== PC O-16:0_20:1 ==

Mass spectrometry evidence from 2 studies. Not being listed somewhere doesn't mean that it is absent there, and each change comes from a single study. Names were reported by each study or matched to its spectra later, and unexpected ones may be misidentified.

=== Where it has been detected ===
superior frontal white matter (Homo sapiens) [1 study]
superior parietal white matter (Homo sapiens) [1 study]
PANC-1 cells (Homo sapiens) [1 study]